== MRS2 (Magnesium transporter MRS2 homolog, mitochondrial) in Homo sapiens [Q9HD23] ==

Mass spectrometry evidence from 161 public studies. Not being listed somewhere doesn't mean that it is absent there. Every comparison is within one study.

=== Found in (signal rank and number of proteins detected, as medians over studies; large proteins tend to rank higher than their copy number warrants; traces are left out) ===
- naive pluripotent stem cells — rank 950 of 4300 (1 study)
- RKO cells — rank 1400 of 7000 (5 studies, 1200 to 4000)
- trophectoderm-like cells — rank 2200 of 8600 (1 study)
- SK-BR-3 cells — rank 2200 of 5600 (1 study)
- embryonic stem cells — rank 2600 of 7200 (3 studies, 2000 to 4800)
- induced hepatocytes — rank 2300 of 5900 (1 study)
- placenta barrier model — rank 2700 of 7000 (1 study)
- SW1463 cells — rank 3100 of 8600 (1 study)
- blastocyst — rank 2500 of 5800 (1 study)
- AML cells — rank 2700 of 5700 (1 study)
- CD4+ T cells — rank 3200 of 7700 (1 study)
- cultured cancer cells — rank 3500 of 8300 (1 study)
- MDA-MB-231 cells — rank 3900 of 9300 (5 studies, 3600 to 6000)
- T47D cells — rank 2800 of 4600 (2 studies, 1700 to 3800)
- MDA-MB-468 cells — rank 3400 of 6700 (3 studies, 3300 to 6000)
- Huh7 cells (Homo sapiens with MERS coronavirus) — rank 3400 of 6900 (1 study)
- A673 cells — rank 3300 of 6300 (1 study)
- pluripotent stem cells — rank 3200 of 5600 (1 study)
- iPSC-derived cardioids — rank 2900 of 4600 (1 study)
- HepG2 cells — rank 3800 of 7800 (11 studies, middle half 3200 to 4400)
- Caco-2 cells — rank 3700 of 7100 (2 studies, 3100 to 4200)
- MIA PaCa-2 cells — rank 3600 of 6900 (4 studies, 1400 to 4100)
- MEL202 R625G-DEG cells — rank 3900 of 7900 (1 study)
- K562 cells — rank 3800 of 7100 (11 studies, middle half 3300 to 4000)
- iPSC-derived neurons — rank 3900 of 7600 (2 studies, 3800 to 4000)
- proximal tubular epithelial cells — rank 3600 of 6400 (1 study)
- cultured breast cell line — rank 3800 of 6900 (1 study)
- 22Rv1 cells — rank 3900 of 7300 (1 study)
- iPSC-derived cardiomyocytes — rank 4200 of 8500 (2 studies, 4000 to 4500)
- Huh7 cells (Homo sapiens with SARS coronavirus) — rank 3700 of 6500 (1 study)
- HL-60 cells — rank 3600 of 5900 (1 study)
- HCT116 cells — rank 3900 of 7000 (6 studies, 3000 to 5900)
- interventricular septum — rank 3500 of 5400 (1 study)
- KYSE-270 cells — rank 4300 of 8300 (1 study)
- MCF10A cells — rank 4100 of 7200 (3 studies, 3700 to 6100)
- Huh7 cells (Homo sapiens with Severe acute respiratory syndrome coronavirus 2) — rank 4200 of 7600 (1 study)
- Calu-3 cells — rank 4100 of 7400 (1 study)
- renal proximal tubular epithelial cells — rank 3900 of 6400 (1 study)
- HT-1080 cells — rank 4400 of 8200 (1 study)
- MDA-MB-231-LM2 cells — rank 3600 of 5600 (1 study)
- Caco-2 cells (Homo sapiens with Severe acute respiratory syndrome coronavirus 2) — rank 4200 of 7400 (1 study)
- Calu-3 cells (Homo sapiens with Severe acute respiratory syndrome coronavirus 2) — rank 4200 of 7400 (1 study)
- 293T cells — rank 4300 of 7600 (1 study)
- cerebral organoids — rank 3600 of 5400 (1 study)
- Huh7 cells — rank 4300 of 7500 (6 studies, 1600 to 6700)
- renal proximal tubular epithelial cells (Homo sapiens with BK polyomavirus) — rank 4000 of 6400 (1 study)
- induced pluripotent stem cells — rank 4400 of 7800 (11 studies, middle half 3300 to 4900)
- 293T cells (Homo sapiens with Severe acute respiratory syndrome coronavirus 2) — rank 4300 of 7600 (1 study)
- U937 cells — rank 4400 of 7300 (1 study)
- N/TERT-1 keratinocytes — rank 4300 of 6900 (1 study)
- Jurkat cells — rank 4800 of 8800 (2 studies, 4300 to 5400)
- Hep3B2.1-7 cells — rank 4200 of 6600 (1 study)
- HEK293T cells — rank 4400 of 7400 (11 studies, middle half 4100 to 4800)
- SNU-423 cells — rank 4200 of 6600 (1 study)
- NCI-H929 cells — rank 4800 of 8500 (1 study)
- MCF7 cells — rank 4700 of 7900 (6 studies, 3600 to 5100)
- HEK293 cells — rank 4500 of 7200 (9 studies, middle half 4000 to 4900)
- OVCAR-8 cells — rank 4300 of 6600 (1 study)
- NCI-H1975 cells — rank 4700 of 7900 (1 study)
- D283 Med cells — rank 5200 of 9600 (1 study)
- prostate cancer cells — rank 5300 of 9600 (1 study)
- H460 cells — rank 4300 of 6500 (1 study)
- jejunal enterocytes — rank 4200 of 6200 (1 study)
- GP2d cells — rank 4200 of 6200 (1 study)
- HMC3 cells — rank 4800 of 8100 (2 studies, 4800 to 4900)
- RC-K8 cells — rank 4800 of 7800 (1 study)
- jejunal enteroids — rank 4500 of 6700 (1 study)
- T-REx-293 cells — rank 5200 of 8900 (1 study)
- SW480 cells — rank 4400 of 6500 (2 studies, 3600 to 5200)
- MCF7 and T47D cells — rank 4700 of 7400 (1 study)
- prefrontal cortex — rank 5100 of 8500 (1 study)
- induced neurons — rank 5100 of 8700 (2 studies, 4800 to 5500)
- NALM-6 cells — rank 5000 of 8100 (1 study)
- BT-20 cells — rank 5000 of 8100 (1 study)
- embryoid bodies — rank 4700 of 7200 (1 study)
- iPSC-derived dopaminergic neurons — rank 5300 of 8800 (1 study)
- 1321N1 cells — rank 5900 of 11000 (1 study)
- HEK293 Flp-In cells — rank 5200 of 8400 (1 study)
- OV231 cells — rank 4800 of 7200 (1 study)
- MEG-01 cells — rank 5000 of 7400 (1 study)
- SNU-C5 cells (Homo sapiens with Escherichia coli) — rank 5500 of 9100 (1 study)
- WM239A cells — rank 4900 of 7200 (1 study)
- SW620 cells — rank 5200 of 7900 (1 study)
- SNU-C5 cells — rank 5200 of 8000 (1 study)
- JJN-3 cells — rank 5400 of 8400 (1 study)
- foreskin fibroblasts — rank 5700 of 9000 (1 study)
- PSN1 cells — rank 5700 of 8900 (1 study)
- kidney tubular epithelial cells — rank 5800 of 9200 (1 study)
- A549 cells — rank 6000 of 9400 (2 studies, 5600 to 6400)
- SK-MEL-28 cells — rank 7500 of 11000 (1 study)

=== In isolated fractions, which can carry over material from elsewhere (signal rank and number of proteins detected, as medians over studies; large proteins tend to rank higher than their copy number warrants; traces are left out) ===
- induced pluripotent stem cells, mitochondria-enriched membranes — rank 680 of 3300 (1 study)
- K562 cells, mitochondria — rank 760 of 3100 (1 study)

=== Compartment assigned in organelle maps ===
- mitochondrion — NCI-H1568 cells, NCI-H1975 cells, NCI-H727 cells, Flp-In 293 cells, HEK293 cells
- mitochondrial membrane — HCC827 cells, MCF7 cells, NCI-H322 cells, U251 cells

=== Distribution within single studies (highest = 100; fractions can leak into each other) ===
- biliary tract cancer cell lines 100, endometrium cancer cell lines 38, esophagus cancer cell lines 37, thyroid cancer cells 37, down to pleura cancer cell lines 17
- SK-BR-3 cells 100, HCC1187 cells 87, HCC1937 cells 66, BT-549 cells 59, down to HCC70 cells 51
- induced pluripotent stem cells 100, embryoid bodies 42, foreskin fibroblasts 19
- RKO cells 100, induced pluripotent stem cells 46, HT-29 cells 17
- ALL-PO cells 100, LC4-1 cells 93, P12-ICHIKAWA cells 86, MOLT-3 cells 81, down to 697 cells 24
- KYSE-270 cells 100, TT cells 36, SU.86.86 cells 7
- induced pluripotent stem cells 100, iPSC-derived endothelial cells 35, HUVEC 17
- HuH-6 cells 100, HepG2 cells 39, PLC/PRF/5 cells 37, Hep3B cells 35, down to HLF cells 3
- K562 cells 100, MCF7 cells 59, NCI-H1975 cells 58, SK-MEL-147 cells 28, down to Jurkat cells 19
- K562 cells 100, RKO cells 100, HepG2 cells 87, MCF7 cells 14, down to U2OS cells 1
- Huh-6 cells 100, HepG2 cells 39, PLC/PRF/5 cells 37, Hep3B cells 35, down to HLF cells 3
- K562 cells 100, NOMO-1 cells 26, MOLM-16 cells 24
- fractions of MDA-MB-231 cells: motile vesicles 100, blebbisomes 71, large extracellular vesicles 43

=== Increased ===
- DAP5 shRNA knockdown vs non-targeting shRNA [human H9 embryonic stem cells grown on Matrigel after passage on mouse feeder fibroblasts]: 1.8-fold (n=4)
- COX6B1 knockout vs wild type [human HEK293 cells]: 1.5-fold (n=3)
- ATP5F1B knockout vs wild type [human HEK293 cells]: 1.8-fold (n=3)
- hypoxia (1% O2, 1 week) vs normoxia (21% O2) [human HEK293 wild-type cells]: 2.5-fold (n=3)
- Inflachromene (5 days) vs untreated [proliferative early-passage human IMR90 lung fibroblasts]: 1.5-fold (n=3)
- iPSC 201B7 vs parental dermal fibroblasts [human induced pluripotent stem cells 201B7 vs human dermal fibroblasts HDF1388 in culture]: quantified only in iPSC (n=3)
- day 7 of neuronal differentiation vs undifferentiated iPSCs [human KOLF2.1J iPSCs differentiated into neurons in culture]: 1.6-fold (n=5)
- day 11 of differentiation vs day 0 iPSCs [human Ff-I01 iPSCs differentiated into hepatocyte-like cells in 2D culture]: 1.7-fold (n=3)
- day 13 of differentiation vs day 0 iPSCs [human Ff-I01 iPSCs differentiated into hepatocyte-like cells in 2D culture]: 1.8-fold (n=3)
- tamoxifen-resistant (TAMR) vs parental, both serum-starved and unstimulated [human MCF7 breast cancer cells]: 1.6-fold (n=3)
- PLXNB2 siRNA knockdown vs control siRNA, both as clusters [human MDA-MB-231 breast cancer cells]: 2-fold (n=3)
- doxycycline-induced EWSR1-FLI1 knockdown vs untreated [human MHH-ES-1 Ewing sarcoma cells with doxycycline-inducible EWSR1-FLI1 shRNA]: 1.8-fold (n=3)
- differentiation for 10 days vs undifferentiated, wild type [human SH-SY5Y neuroblastoma cells]: 1.7-fold (n=3)
- TBXT-inhibiting DARPin D4 vs control DARPin E3_5, both with non-targeting sgRNA [human UM-Chor1 chordoma cells expressing Cas9]: 1.7-fold (n=3)

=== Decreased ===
- day 25 vs day 0 of differentiation [human cerebral organoids derived from stem cells]: 2-fold (n=4)
- day 43 vs day 0 of differentiation [human cerebral organoids derived from stem cells]: 3.3-fold (n=4)
- day 70 vs day 0 of differentiation [human cerebral organoids derived from stem cells]: 2.9-fold (n=4)
- day 120 vs day 0 of differentiation [human cerebral organoids derived from stem cells]: 3.1-fold (n=4)
- embryoid bodies vs iPSCs [embryoid bodies differentiated from human hi12 iPSCs vs human hi12 induced pluripotent stem cells]: 2.1-fold (n=3)
- BRG1 knockout after 8 months vs early time point [human HCT116 colorectal cancer cells]: 1.8-fold (n=2)
- indisulam (24 h) vs DMSO [human HCT116 cells]: 2.3-fold (n=6)
- alternative oxidase expression vs none, in COX6B1 knockout cells [human HEK293 cells]: 2.2-fold (n=3, technical repeats)
- AOX expression in COX6B1 knockout vs COX6B1 knockout [human HEK293 cells]: 1.6-fold (n=3)
- doxycycline-induced wild-type AFG3L2 vs uninduced (DMSO) [human HEK cells with inducible His-tagged AFG3L2]: 3.4-fold (n=5)
- induced hepatocytes vs iPSCs, both control [induced hepatocytes differentiated from human iPSCs in culture vs human induced pluripotent stem cells]: 2-fold (n=5)
- day 2 vs day 0 of neuronal differentiation [H9 human embryonic stem cells differentiating into induced neurons by NGN2 induction]: 1.4-fold (n=2)
- day 4 vs day 0 of neuronal differentiation [H9 human embryonic stem cells differentiating into induced neurons by NGN2 induction]: 1.5-fold (n=2)
- day 6 vs day 0 of neuronal differentiation [H9 human embryonic stem cells differentiating into induced neurons by NGN2 induction]: 1.6-fold (n=2)
- day 8 vs day 0 of neuronal differentiation [H9 human embryonic stem cells differentiating into induced neurons by NGN2 induction]: 1.5-fold (n=2); this study has 2 more such comparisons
- iPSC-derived endothelial cells (day 21) vs undifferentiated iPSCs [human iPSC-derived endothelial cells vs human induced pluripotent stem cells]: 2.7-fold (n=3)
- day 17 of differentiation vs day 0 [human induced pluripotent stem cells differentiated into keratinocytes in culture]: 3.1-fold (n=5)
- day 3 vs day 0 of doxycycline-induced NGN3 differentiation [human NGN3-inducible iPSC-derived neurons (NGN3m line) differentiated in culture]: 1.7-fold (n=3)
- chronic BRAF-inhibitor resistant vs parental, both DMSO-treated [human K029A melanoma cells]: 2.9-fold (n=3)
- long-term estrogen-deprived (LTED) vs parental, both serum-starved and unstimulated [human MCF7 breast cancer cells]: 1.5-fold (n=3)
- long-term estrogen-deprived (LTED) cells in their own estrogen-free medium vs parental cells in normal medium [human MCF7 breast cancer cells]: quantified only in parental (n=3)
- long-term estrogen deprivation vs parental regular medium [human MCF7 breast cancer cells]: 1.6-fold (n=3)
- compound T (48 h) vs DMSO [human PC3 cells]: 1.5-fold (n=3)
- 10 µM TBBPA vs DMSO (8 days) [in vitro differentiated human SGBS adipocytes]: 2-fold (n=4)
- 4 days vs 0 min of differentiation [human pluripotent stem cells differentiating into cerebral organoids]: 1.3-fold (n=4)
- 8 days vs 0 min of differentiation [human pluripotent stem cells differentiating into cerebral organoids]: 1.4-fold (n=4)
- 2% DMSO vs N2B27 medium without DMSO [human naive pluripotent stem cells differentiated in 2D culture toward trophectoderm]: 1.9-fold

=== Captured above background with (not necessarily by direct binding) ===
- NDUFA9 pull-down vs mitochondrial-targeted control, empty vector, DMSO [streptavidin pull-downs of mitochondrial fractions from human cultured cells expressing TurboID (BF) fusions]: 3.4-fold (n=3)
- PLPBP co-immunoprecipitation vs control IgG [co-immunoprecipitations from human HEK293 cells]: quantified only in PLPBP IP (n=4)
- GTPBP8-BirA* vs mitochondrial targeting sequence-BirA* control [streptavidin pull-downs of biotinylated proteins from mitochondria of human HEK293 Flp-In T-REx cells expressing BirA* fusions]: 8-fold (n=3)
- GTPBP8 S124A-BirA* vs mitochondrial targeting sequence-BirA* control [streptavidin pull-downs of biotinylated proteins from mitochondria of human HEK293 Flp-In T-REx cells expressing BirA* fusions]: 7.5-fold (n=3)
- AFG3L2 E408Q-His pull-down vs cells without His-tagged bait [anti-His pull-downs from human HEK293T Flp-In T-REx cells after DSP cross-linking and digitonin lysis]: 3.6-fold (n=4)

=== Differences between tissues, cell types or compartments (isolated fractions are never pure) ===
- membrane/organelle fraction vs cytosol, resting cells [Homo sapiens CD4+ T cells]: 2-fold higher (n=3)
- fibroblasts vs iPSCs [Homo sapiens]: 4.6-fold lower (n=3)
- foreskin fibroblasts vs H9 embryonic stem cells [Homo sapiens]: 1.4-fold lower (n=3)
- foreskin fibroblasts vs HS980 embryonic stem cells [Homo sapiens]: 1.4-fold lower (n=3)
- HepG2 cells vs PH5CH hepatocytes [Homo sapiens]: 3.8-fold higher (n=3)
- HT-29 cells vs iPSCs [Homo sapiens]: 2.7-fold lower (n=3)
- HUVECs vs iPSCs [Homo sapiens]: 5.9-fold lower (n=3)
- hiPS cells vs HEK293 cells, both carrying inducible KRAB-dCas9 [Homo sapiens]: 16-fold higher (n=3)
- RKO cells vs iPSCs [Homo sapiens]: 2.2-fold higher (n=3)